Title: Proteins in supermeres from human CC-CR colorectal cancer cell conditioned medium, isolated by size-exclusion chromatography (1 to 241 of 723)

Supermeres are small extracellular nanoparticles that are not enclosed by a membrane and are secreted together with vesicles and exomeres. This sample was obtained by FPLC size-exclusion chromatography of serum-free conditioned medium from CC-CR colorectal cancer cells grown in a hollow-fiber bioreactor. The cells express a TGFBI–mNeonGreen–His fusion from a lentiviral vector, which adds to the cells' own TGFBI.

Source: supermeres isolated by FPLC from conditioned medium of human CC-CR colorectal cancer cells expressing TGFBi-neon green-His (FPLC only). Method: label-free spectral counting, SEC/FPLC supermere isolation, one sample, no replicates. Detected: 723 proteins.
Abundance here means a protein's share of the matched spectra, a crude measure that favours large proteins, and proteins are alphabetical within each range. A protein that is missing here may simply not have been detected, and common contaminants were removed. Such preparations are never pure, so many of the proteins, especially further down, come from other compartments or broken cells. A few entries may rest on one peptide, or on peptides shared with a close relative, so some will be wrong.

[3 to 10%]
gene	protein	known_location
TGFBI	Transforming growth factor-beta-induced protein ig-h3	secreted and extracellular space

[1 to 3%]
symbol	protein	known_location
ALDOA	Fructose-bisphosphate aldolase A	cytoplasm and myofibril
ENO1	Alpha-enolase	cytoplasm and cell membrane
GPI	Glucose-6-phosphate isomerase	cytoplasm and secreted
LDHA	L-lactate dehydrogenase A chain	cytoplasm
SERPINI1	Neuroserpin	secreted and cytoplasmic vesicle
TKT	Transketolase	
VCL	Vinculin	cell membrane and cell junction

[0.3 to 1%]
gene	protein_name	known_location
ACO1	Cytoplasmic aconitate hydratase	
ACTB	Actin, cytoplasmic 1	cytoplasm and cytoskeleton
ACTN4	Alpha-actinin-4	nucleus and cytoplasm
ALDOC	Fructose-bisphosphate aldolase C	
CALR	Calreticulin	endoplasmic reticulum and cytoplasm
CD109	CD109 antigen	cell membrane
CLSTN1	Calsyntenin-1	postsynaptic cell membrane and endoplasmic reticulum
COL6A1	Collagen alpha-1(VI) chain	secreted and extracellular space
CTSB	Cathepsin B	lysosome and melanosome
CTSC	Dipeptidyl peptidase 1	lysosome
CTSD	Cathepsin D	lysosome and melanosome
DPP3	Dipeptidyl peptidase 3	cytoplasm and cytosol
ECM1	Extracellular matrix protein 1	secreted and extracellular space
EEF2	Elongation factor 2	cytoplasm and nucleus
ENO2	Gamma-enolase	cytoplasm and cell membrane
EZR	Ezrin	apical cell membrane and cell projection
FLNA	Filamin-A	cytoplasm and cell cortex
GAA	Lysosomal alpha-glucosidase	lysosome
GANAB	Neutral alpha-glucosidase AB	endoplasmic reticulum and Golgi
GDI1	Rab GDP dissociation inhibitor alpha	cytoplasm and Golgi
GDI2	Rab GDP dissociation inhibitor beta	cytoplasm and membrane
GGH	Gamma-glutamyl hydrolase	secreted and extracellular space
GOT2	Aspartate aminotransferase, mitochondrial	mitochondrion and cell membrane
GSN	Gelsolin	cytoplasm and cytoskeleton
GSR	Glutathione reductase, mitochondrial	mitochondrion and cytoplasm
HEXB	Beta-hexosaminidase subunit beta	lysosome and cytoplasmic vesicle
HSP90AA1	Heat shock protein HSP 90-alpha	nucleus and cytoplasm
HSP90AB1	Heat shock protein HSP 90-beta	cytoplasm and melanosome
HSPA5	Endoplasmic reticulum chaperone BiP	endoplasmic reticulum and melanosome
HSPA8	Heat shock cognate 71 kDa protein	cytoplasm and melanosome
IDH1	Isocitrate dehydrogenase [NADP] cytoplasmic	cytoplasm and cytosol
LDHB	L-lactate dehydrogenase B chain	cytoplasm and mitochondrion
LGMN	Legumain	lysosome
LTA4H	Leukotriene A-4 hydrolase	cytoplasm
MAN2A1	Alpha-mannosidase 2	Golgi
MDH1	Malate dehydrogenase, cytoplasmic	cytoplasm and cytosol
MDH2	Malate dehydrogenase, mitochondrial	mitochondrion
MET	Hepatocyte growth factor receptor	membrane and secreted
MSN	Moesin	cell membrane and cytoplasm
NAMPT	Nicotinamide phosphoribosyltransferase	nucleus and cytoplasm
NME1	Nucleoside diphosphate kinase A	cytoplasm and nucleus
NME2	Nucleoside diphosphate kinase B	cytoplasm and cell projection
NPEPPS	Puromycin-sensitive aminopeptidase	cytoplasm and cytosol
P4HB	Protein disulfide-isomerase	endoplasmic reticulum and melanosome
PAM	Peptidyl-glycine alpha-amidating monooxygenase	cytoplasmic vesicle and secretory vesicle membrane
PCSK9	Proprotein convertase subtilisin/kexin type 9	cytoplasm and secreted
PDIA3	Protein disulfide-isomerase A3	endoplasmic reticulum and melanosome
PDIA4	Protein disulfide-isomerase A4	endoplasmic reticulum and melanosome
PGAM1	Phosphoglycerate mutase 1	
PGK1	Phosphoglycerate kinase 1	cytoplasm and cytosol
PNP	Purine nucleoside phosphorylase	cytoplasm
PYGL	Glycogen phosphorylase, liver form	cytoplasm and cytosol
QSOX1	Sulfhydryl oxidase 1	Golgi and secreted
SEMA7A	Semaphorin-7A	cell membrane
SERPINB1	Leukocyte elastase inhibitor	secreted and cytoplasm
SFN	14-3-3 protein sigma	cytoplasm and nucleus
TPI1	Triosephosphate isomerase	cytoplasm
UBA1	Ubiquitin-like modifier-activating enzyme 1	cytoplasm and mitochondrion
YWHAE	14-3-3 protein epsilon	nucleus and cytoplasm
YWHAG	14-3-3 protein gamma	cytoplasm and cytosol
YWHAZ	14-3-3 protein zeta/delta	cytoplasm and melanosome

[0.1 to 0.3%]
gene_name	description	known_location
ACAT1	Acetyl-CoA acetyltransferase, mitochondrial	mitochondrion
ACAT2	Acetyl-CoA acetyltransferase, cytosolic	cytoplasm and cytosol
ACTC1	Actin, alpha cardiac muscle 1	cytoplasm and cytoskeleton
ACTN1	Alpha-actinin-1	cytoplasm and cytoskeleton
ACY1	Aminoacylase-1	cytoplasm
ADAM10	Disintegrin and metalloproteinase domain-containing protein 10	cell membrane and Golgi
AGRN	Agrin	secreted and extracellular space
AGT	Angiotensinogen	secreted
AHCY	Adenosylhomocysteinase	cytoplasm and melanosome
AIFM1	Apoptosis-inducing factor 1, mitochondrial	mitochondrion and cytoplasm
AKR1B1	Aldo-keto reductase family 1 member B1	cytoplasm
ALCAM	CD166 antigen	cell membrane and cell projection
ALDH1A1	Aldehyde dehydrogenase 1A1	cytoplasm and cytosol
ALDH1A2	Retinal dehydrogenase 2	cytoplasm
ANP32A	Acidic leucine-rich nuclear phosphoprotein 32 family member A	nucleus and cytoplasm
ANXA2	Annexin A2	secreted and extracellular space
APEH	Acylamino-acid-releasing enzyme	cytoplasm
APP	Amyloid-beta precursor protein	cell membrane and membrane
ASAH1	Acid ceramidase	lysosome and secreted
AZGP1	Zinc-alpha-2-glycoprotein	secreted
B2M	Beta-2-microglobulin	secreted and cell surface
B4GALT1	Beta-1,4-galactosyltransferase 1	Golgi and cell membrane
B4GAT1	Beta-1,4-glucuronyltransferase 1	Golgi
BCAM	Basal cell adhesion molecule	cell membrane
BTD	Biotinidase	secreted and extracellular space
CAND1	Cullin-associated NEDD8-dissociated protein 1	cytoplasm and nucleus
CAP1	Adenylyl cyclase-associated protein 1	cell membrane
CAPN1	Calpain-1 catalytic subunit	cytoplasm and cell membrane
CAPZA1	F-actin-capping protein subunit alpha-1	cytoplasm and cytoskeleton
CAPZA2	F-actin-capping protein subunit alpha-2	
CAPZB	F-actin-capping protein subunit beta	cytoplasm and cytoskeleton
CAT	Catalase	peroxisome
CFI	Complement factor I	secreted and extracellular space
CKB	Creatine kinase B-type	cytoplasm and cytosol
CLSTN3	Calsyntenin-3	postsynaptic cell membrane and endoplasmic reticulum
COPA	Coatomer subunit alpha	cytoplasm and Golgi
CPE	Carboxypeptidase E	cytoplasmic vesicle and secretory vesicle
CPOX	Oxygen-dependent coproporphyrinogen-III oxidase, mitochondrial	mitochondrion
CTSA	Lysosomal protective protein	lysosome
CTSZ	Cathepsin Z	lysosome
CYRIB	CYFIP-related Rac1 interactor B	membrane and mitochondrion
DAG1	Dystroglycan 1	secreted and extracellular space
DDB1	DNA damage-binding protein 1	cytoplasm and nucleus
DDR1	Epithelial discoidin domain-containing receptor 1	cell membrane and secreted
DLD	Dihydrolipoyl dehydrogenase, mitochondrial	mitochondrion and nucleus
DPP7	Dipeptidyl peptidase 2	lysosome and cytoplasmic vesicle
DSG2	Desmoglein-2	cell membrane and cell junction
ECH1	Delta(3,5)-Delta(2,4)-dienoyl-CoA isomerase, mitochondrial	mitochondrion and peroxisome
EGFR	Epidermal growth factor receptor	cell membrane and endoplasmic reticulum
EIF4G1	Eukaryotic translation initiation factor 4 gamma 1	cytoplasm and nucleus
ERAP1	Endoplasmic reticulum aminopeptidase 1	endoplasmic reticulum
ERO1A	ERO1-like protein alpha	endoplasmic reticulum and Golgi
ERP29	Endoplasmic reticulum resident protein 29	endoplasmic reticulum and melanosome
F10	Coagulation factor X	secreted
FAH	Fumarylacetoacetase	
FH	Fumarate hydratase, mitochondrial	mitochondrion and cytoplasm
FLNB	Filamin-B	cytoplasm and cell cortex
FSTL4	Follistatin-related protein 4	secreted
FTH1	Ferritin heavy chain	cytoplasm and lysosome
FTL	Ferritin light chain	cytoplasmic vesicle and autophagosome
FUCA1	Tissue alpha-L-fucosidase	lysosome
FUCA2	Plasma alpha-L-fucosidase	secreted
G6PD	Glucose-6-phosphate 1-dehydrogenase	cytoplasm and cytosol
GALNT10	Polypeptide N-acetylgalactosaminyltransferase 10	Golgi
GALNT2	Polypeptide N-acetylgalactosaminyltransferase 2	Golgi and secreted
GALNT6	Polypeptide N-acetylgalactosaminyltransferase 6	Golgi
GALNT7	N-acetylgalactosaminyltransferase 7	Golgi
GAPDH	Glyceraldehyde-3-phosphate dehydrogenase	cytoplasm and cytosol
GBE1	1,4-alpha-glucan-branching enzyme	
GLA	Alpha-galactosidase A	lysosome
GLB1	Beta-galactosidase	lysosome and cytoplasm
GNPDA1	Glucosamine-6-phosphate deaminase 1	cytoplasm
GNPDA2	Glucosamine-6-phosphate deaminase 2	cytoplasm
GNS	N-acetylglucosamine-6-sulfatase	lysosome
GOT1	Aspartate aminotransferase, cytoplasmic	cytoplasm
GPC1	Glypican-1	cell membrane and endosome
GSS	Glutathione synthetase	
GSTO1	Glutathione S-transferase omega-1	cytoplasm and cytosol
GSTP1	Glutathione S-transferase P	cytoplasm and mitochondrion
HEXA	Beta-hexosaminidase subunit alpha	lysosome
HSPA1A	Heat shock 70 kDa protein 1A	cytoplasm and nucleus
HSPG2	Basement membrane-specific heparan sulfate proteoglycan core protein	secreted and extracellular space
IFI30	Gamma-interferon-inducible lysosomal thiol reductase	secreted and lysosome
IGFBP7	Insulin-like growth factor-binding protein 7	secreted
ILF2	Interleukin enhancer-binding factor 2	nucleus and nucleolus
ILF3	Interleukin enhancer-binding factor 3	nucleus and nucleolus
IPO5	Importin-5	cytoplasm and nucleus
IQGAP1	Ras GTPase-activating-like protein IQGAP1	cell membrane and nucleus
KLK6	Kallikrein-6	secreted and nucleus
LCP1	Plastin-2	cytoplasm and cytoskeleton
LMNA	Prelamin-A/C	nucleus and nucleoplasm
LRP8	Low-density lipoprotein receptor-related protein 8	cell membrane and secreted
MAN1A1	Mannosyl-oligosaccharide 1,2-alpha-mannosidase IA	Golgi
MAN2B1	Lysosomal alpha-mannosidase	lysosome
MANBA	Beta-mannosidase	lysosome
ME1	NADP-dependent malic enzyme	cytoplasm
MINPP1	Multiple inositol polyphosphate phosphatase 1	endoplasmic reticulum and secreted
MSLN	Mesothelin	cell membrane and Golgi
NAXE	NAD(P)H-hydrate epimerase	mitochondrion and secreted
NCL	Nucleolin	nucleus and nucleolus
NELL2	Protein kinase C-binding protein NELL2	secreted
NPM1	Nucleophosmin	nucleus and nucleolus
NT5DC1	5'-nucleotidase domain-containing protein 1	
OLA1	Obg-like ATPase 1	cytoplasm and nucleus
PARK7	Parkinson disease protein 7	cell membrane and cytoplasm
PDIA6	Protein disulfide-isomerase A6	endoplasmic reticulum and cell membrane
PEPD	Xaa-Pro dipeptidase	
PFN1	Profilin-1	cytoplasm and cytoskeleton
PGD	6-phosphogluconate dehydrogenase, decarboxylating	cytoplasm
PGM1	Phosphoglucomutase-1	cytoplasm
PGM2	Phosphopentomutase	cytoplasm and cytosol
PKM	Pyruvate kinase PKM	cytoplasm and nucleus
PLAUR	Urokinase plasminogen activator surface receptor	cell membrane and cell projection
PLBD2	Putative phospholipase B-like 2	lysosome
PLEC	Plectin	cytoplasm and cytoskeleton
PLS1	Plastin-1	cytoplasm and cell projection
PLS3	Plastin-3	cytoplasm
PLTP	Phospholipid transfer protein	secreted and nucleus
PPIA	Peptidyl-prolyl cis-trans isomerase A	cytoplasm and secreted
PRDX1	Peroxiredoxin-1	cytoplasm and melanosome
PRDX2	Peroxiredoxin-2	cytoplasm
PRDX6	Peroxiredoxin-6	cytoplasm and lysosome
PREP	Prolyl endopeptidase	cytoplasm
PRKCSH	Glucosidase 2 subunit beta	endoplasmic reticulum
PSAP	Prosaposin	lysosome and secreted
PSAT1	Phosphoserine aminotransferase	
PSME1	Proteasome activator complex subunit 1	
PSME2	Proteasome activator complex subunit 2	
PYGB	Glycogen phosphorylase, brain form	
RBBP4	Histone-binding protein RBBP4	nucleus and chromosome
RDX	Radixin	cell membrane and cytoplasm
RNPEP	Aminopeptidase B	secreted
RO60	RNA-binding protein RO60	cytoplasm
ROBO1	Roundabout homolog 1	cell membrane and cell projection
SEMA3A	Semaphorin-3A	secreted
SEMA4B	Semaphorin-4B	membrane
SERPINA3	Alpha-1-antichymotrypsin	secreted
SERPINB6	Serpin B6	cytoplasm
SERPINF1	Pigment epithelium-derived factor	secreted and melanosome
SET	Protein SET	cytoplasm and cytosol
SIAE	Sialate O-acetylesterase	lysosome and cytoplasm
SOD1	Superoxide dismutase [Cu-Zn]	cytoplasm and nucleus
SOD2	Superoxide dismutase [Mn], mitochondrial	mitochondrion
SPINT1	Kunitz-type protease inhibitor 1	secreted and cytoplasm
SPTAN1	Spectrin alpha chain, non-erythrocytic 1	cytoplasm and cytoskeleton
SPTBN1	Spectrin beta chain, non-erythrocytic 1	cytoplasm and cytoskeleton
SSB	Lupus La protein	nucleus
ST14	Suppressor of tumorigenicity 14 protein	membrane
TAGLN2	Transgelin-2	
TALDO1	Transaldolase	nucleus and cytoplasm
TGFB2	Transforming growth factor beta-2 proprotein	secreted and extracellular space
THOP1	Thimet oligopeptidase	cytoplasm
TIMP1	Metalloproteinase inhibitor 1	secreted
TINAGL1	Tubulointerstitial nephritis antigen-like	secreted
TLN1	Talin-1	cell projection and ruffle membrane
TPM4	Tropomyosin alpha-4 chain	cytoplasm and cytoskeleton
TPP1	Tripeptidyl-peptidase 1	lysosome and melanosome
TXNDC5	Thioredoxin domain-containing protein 5	endoplasmic reticulum
TXNRD1	Thioredoxin reductase 1, cytoplasmic	cytoplasm and nucleus
UCHL1	Ubiquitin carboxyl-terminal hydrolase isozyme L1	cytoplasm and endoplasmic reticulum
UGGT1	UDP-glucose:glycoprotein glucosyltransferase 1	endoplasmic reticulum
XPNPEP1	Xaa-Pro aminopeptidase 1	cytoplasm and cytosol
YWHAB	14-3-3 protein beta/alpha	cytoplasm and melanosome
YWHAH	14-3-3 protein eta	
YWHAQ	14-3-3 protein theta	cytoplasm

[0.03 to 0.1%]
gene	description	known_location
CADM4	Cell adhesion molecule 4	membrane
DCBLD2	Discoidin, CUB and LCCL domain-containing protein 2	membrane
DDX42	ATP-dependent RNA helicase DDX42	cytoplasm and nucleus
LTBP4	Latent-transforming growth factor beta-binding protein 4	secreted and extracellular space
PRCP	Lysosomal Pro-X carboxypeptidase	lysosome
PROS1	Vitamin K-dependent protein S	secreted
TUBA1B	Tubulin alpha-1B chain	cytoplasm and cytoskeleton

TGFBI, transketolase and glycolytic enzymes (LDHA, alpha-enolase, aldolase A) dominate the top, with TGFBI levels boosted by the tagged transgene. The MET receptor and neuroserpin also rank high.